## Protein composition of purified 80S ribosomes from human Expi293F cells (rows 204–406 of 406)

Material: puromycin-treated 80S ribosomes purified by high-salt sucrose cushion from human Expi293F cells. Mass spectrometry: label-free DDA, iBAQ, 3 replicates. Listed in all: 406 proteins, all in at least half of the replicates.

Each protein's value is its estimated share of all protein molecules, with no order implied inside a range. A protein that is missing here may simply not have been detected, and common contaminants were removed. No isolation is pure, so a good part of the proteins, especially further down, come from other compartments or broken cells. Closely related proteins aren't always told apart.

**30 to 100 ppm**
Fatty acid synthase (FASN); Heterogeneous nuclear ribonucleoprotein M (HNRNPM); Protein LSM12 (LSM12); Pre-mRNA-processing factor 19 (PRPF19); Proteasome subunit alpha type-5 (PSMA5); Triosephosphate isomerase (TPI1).

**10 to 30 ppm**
Actin, cytoplasmic 1 (ACTB); Glycogen debranching enzyme (AGL); Fructose-bisphosphate aldolase A (ALDOA); THO complex subunit 4 (ALYREF); Ataxin-2 (ATXN2); Protein BUD31 homolog (BUD31); Creatine kinase B-type (CKB); Exportin-2 (CSE1L); Probable ATP-dependent RNA helicase DDX17 (DDX17); Cytoplasmic dynein 1 intermediate chain 2 (DYNC1I2); Elongation factor 1-delta (EEF1D); Elongation factor 1-gamma (EEF1G); Elongation factor 2 (EEF2); Eukaryotic translation initiation factor 4E (EIF4E); UAP56-interacting factor (FYTTD1); Ras GTPase-activating protein-binding protein 1 (G3BP1); Ras GTPase-activating protein-binding protein 2 (G3BP2); Gem-associated protein 2 (GEMIN2); Eukaryotic peptide chain release factor GTP-binding subunit ERF3A (GSPT1/GSPT2).
Glycogenin-1 (GYG1); Histone H2B type 1-L (H2BC13/H2BC14/H2BC15/…); Heterogeneous nuclear ribonucleoprotein A3 (HNRNPA3); Heterogeneous nuclear ribonucleoprotein D-like (HNRNPDL); Heterogeneous nuclear ribonucleoprotein U-like protein 1 (HNRNPUL1); Stress-70 protein, mitochondrial (HSPA9); Hsp70-binding protein 1 (HSPBP1); 60 kDa heat shock protein, mitochondrial (HSPD1); Interleukin enhancer-binding factor 2 (ILF2); Inosine-5'-monophosphate dehydrogenase 2 (IMPDH2); Importin subunit alpha-1 (KPNA2); E3 ubiquitin-protein ligase makorin-1 (MKRN1); E3 ubiquitin-protein ligase makorin-2 (MKRN2); mRNA turnover protein 4 homolog (MRTO4); Nascent polypeptide-associated complex subunit alpha, muscle-specific form (NACA); Nucleosome assembly protein 1-like 1 (NAP1L1); Nucleolin (NCL); Nucleoside diphosphate kinase B (NME2/NME2P1/NME1); Nucleolar protein 16 (NOP16).
Nucleolar protein 56 (NOP56); Nucleolar protein 58 (NOP58); FMR1-interacting protein NUFIP2 (NUFIP2); Polyadenylate-binding protein 2 (PABPN1); Bifunctional phosphoribosylaminoimidazole carboxylase/phosphoribosylaminoimidazole succinocarboxamide synthetase (PAICS); Poly(rC)-binding protein 1 (PCBP1); Prefoldin subunit 2 (PFDN2); RNA-binding protein PNO1 (PNO1); Pre-mRNA-processing-splicing factor 8 (PRPF8); Proteasome subunit alpha type-6 (PSMA6); Proteasome subunit beta type-3 (PSMB3); Proteasome subunit beta type-5 (PSMB5); Pumilio homolog 1 (PUM1); Glycogen phosphorylase, brain form (PYGB); Glutamine--tRNA ligase (QARS1); Pre-mRNA-splicing factor RBM22 (RBM22); RNA-binding motif, single-stranded-interacting protein 1 (RBMS1/RBMS3); RNA-binding motif protein, X chromosome (RBMX/RBMXL1); RuvB-like 1 (RUVBL1).
U2 small nuclear ribonucleoprotein A' (SNRPA1); SNW domain-containing protein 1 (SNW1); Double-stranded RNA-binding protein Staufen homolog 1 (STAU1); Serine-threonine kinase receptor-associated protein (STRAP); Transcription intermediary factor 1-beta (TRIM28); Tubulin beta-2B chain (TUBB2B); Ubiquitin-like modifier-activating enzyme 1 (UBA1); Transitional endoplasmic reticulum ATPase (VCP); YTH domain-containing family protein 2 (YTHDF2); 14-3-3 protein eta (YWHAH); Zinc finger CCCH-type antiviral protein 1 (ZC3HAV1); Cytoplasmic 60S subunit biogenesis factor ZNF622 (ZNF622).

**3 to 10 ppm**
ATP-citrate synthase (ACLY); Protein argonaute-2 (AGO2/AGO3); Bystin (BYSL); Cell division cycle 5-like protein (CDC5L); Clathrin heavy chain 1 (CLTC); Coatomer subunit alpha (COPA); ATP-dependent RNA helicase DDX19A (DDX19A); ATP-dependent RNA helicase A (DHX9); Endoribonuclease Dicer (DICER1).
H/ACA ribonucleoprotein complex subunit DKC1 (DKC1); Eukaryotic translation initiation factor 3 subunit C (EIF3C/EIF3CL); Eukaryotic translation initiation factor 3 subunit L (EIF3L); Eukaryotic translation initiation factor 3 subunit M (EIF3M); Peptidyl-prolyl cis-trans isomerase FKBP4 (FKBP4); FLAGFLuc50AA; Vigilin (HDLBP); Probable helicase with zinc finger domain (HELZ); E3 ISG15--protein ligase HERC5 (HERC5).
Heterogeneous nuclear ribonucleoprotein L (HNRNPL); Heterogeneous nuclear ribonucleoprotein U (HNRNPU); Endoplasmin (HSP90B1); BTB/POZ domain-containing protein KCTD12 (KCTD12); Far upstream element-binding protein 2 (KHSRP); Importin subunit alpha-5 (KPNA1); Importin subunit beta-1 (KPNB1); Leucine-rich repeat-containing protein 59 (LRRC59); Microtubule-associated protein RP/EB family member 1 (MAPRE1).
DNA replication licensing factor MCM7 (MCM7); Malate dehydrogenase, mitochondrial (MDH2); Microfibrillar-associated protein 1 (MFAP1); RNA-binding protein Musashi homolog 1 (MSI1); Myosin-9 (MYH9); MKI67 FHA domain-interacting nucleolar phosphoprotein (NIFK); Ribosome biogenesis protein NSA2 homolog (NSA2); Protein disulfide-isomerase (P4HB); Poly [ADP-ribose] polymerase 1 (PARP1).
Protein PBDC1 (PBDC1); Proliferating cell nuclear antigen (PCNA); D-3-phosphoglycerate dehydrogenase (PHGDH); Protein phosphatase 1 regulatory subunit 3D (PPP1R3D); Pre-mRNA-splicing factor 38A (PRPF38A); Proteasome subunit alpha type-7 (PSMA7/PSMA8); 26S proteasome regulatory subunit 6A (PSMC3); 26S proteasome regulatory subunit 6B (PSMC4); 26S proteasome regulatory subunit 10B (PSMC6).
26S proteasome non-ATPase regulatory subunit 14 (PSMD14); 26S proteasome non-ATPase regulatory subunit 3 (PSMD3); Polypyrimidine tract-binding protein 1 (PTBP1); Arginine--tRNA ligase, cytoplasmic (RARS1); RNA-binding protein 39 (RBM39); Ribonuclease inhibitor (RNH1); RRP12-like protein (RRP12); Ribosomal L1 domain-containing protein 1 (RSL1D1); Splicing factor 3B subunit 1 (SF3B1).
Splicing factor 3B subunit 3 (SF3B3); Survival motor neuron protein (SMN1); U1 small nuclear ribonucleoprotein 70 kDa (SNRNP70); Signal recognition particle 14 kDa protein (SRP14); Stress-induced-phosphoprotein 1 (STIP1); Heterogeneous nuclear ribonucleoprotein Q (SYNCRIP); Protein TFG (TFG); Pre-rRNA-processing protein TSR1 homolog (TSR1); Tubulin alpha-1C chain (TUBA1C).
Elongation factor Tu, mitochondrial (TUFM); Splicing factor U2AF 65 kDa subunit (U2AF2); Ubiquitin carboxyl-terminal hydrolase 10 (USP10); Valine--tRNA ligase (VARS1); WD repeat-containing protein 46 (WDR46); Zinc finger CCCH domain-containing protein 14 (ZC3H14).

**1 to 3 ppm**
DNA dC->dU-editing enzyme APOBEC-3B (APOBEC3B/APOBEC3A/APOBEC3D); ATP synthase F(1) complex subunit beta, mitochondrial (ATP5F1B); BAG family molecular chaperone regulator 2 (BAG2); Ribosome biogenesis protein BOP1 (BOP1); Multifunctional protein CAD (CAD); Chloride intracellular channel protein 1 (CLIC1); Coatomer subunit beta (COPB1); Coatomer subunit beta' (COPB2); Aspartate--tRNA ligase, cytoplasmic (DARS1); DnaJ homolog subfamily A member 1 (DNAJA1).
DnaJ homolog subfamily B member 6 (DNAJB6); Desmoplakin (DSP); Cytoplasmic dynein 1 light intermediate chain 1 (DYNC1LI1); Eukaryotic translation initiation factor 3 subunit A (EIF3A); Eukaryotic translation initiation factor 3 subunit E (EIF3E); Filamin-A (FLNA); Insulin receptor substrate 4 (IRS4); Melanoma-associated antigen D2 (MAGED2); Methionine--tRNA ligase, cytoplasmic (MARS1); Matrin-3 (MATR3).
Nucleolar protein 6 (NOL6); Polynucleotide 5'-hydroxyl-kinase NOL9 (NOL9); Prohibitin 1 (PHB1); Plastin-3 (PLS3/LCP1); DNA-dependent protein kinase catalytic subunit (PRKDC); Proteasome subunit alpha type-4 (PSMA4); 26S proteasome regulatory subunit 4 (PSMC1); 26S proteasome regulatory subunit 7 (PSMC2); Ras-related protein Rab-1A (RAB1A); Reticulocalbin-2 (RCN2).
Ribosome biogenesis regulatory protein homolog (RRS1); Protein SEC13 homolog (SEC13); Splicing factor 3B subunit 2 (SF3B2); Staphylococcal nuclease domain-containing protein 1 (SND1); Tripeptidyl-peptidase 2 (TPP2); Ubiquitin-associated protein 2-like (UBAP2L); Exportin-1 (XPO1); X-ray repair cross-complementing protein 5 (XRCC5).

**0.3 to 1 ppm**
Arginase-1 (ARG1); Probable ATP-dependent RNA helicase DDX20 (DDX20); Cytoplasmic dynein 1 heavy chain 1 (DYNC1H1); Bifunctional glutamate/proline--tRNA ligase (EPRS1); Gem-associated protein 5 (GEMIN5); Leucine--tRNA ligase, cytoplasmic (LARS1); Ribosomal biogenesis protein LAS1L (LAS1L); Leucine-rich repeat-containing protein 47 (LRRC47); DNA replication licensing factor MCM3 (MCM3); E3 ubiquitin-protein ligase MYCBP2 (MYCBP2); 60S ribosomal export protein NMD3 (NMD3); Proline-, glutamic acid- and leucine-rich protein 1 (PELP1); 26S proteasome non-ATPase regulatory subunit 1 (PSMD1); 26S proteasome non-ATPase regulatory subunit 2 (PSMD2); DNA topoisomerase 2-alpha (TOP2A); Pre-mRNA-splicing factor SYF1 (XAB2).

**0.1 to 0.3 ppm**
Enhancer of mRNA-decapping protein 4 (EDC4); E3 ubiquitin-protein ligase HUWE1 (HUWE1); Importin-5 (IPO5); Midasin (MDN1); Myosin-10 (MYH10).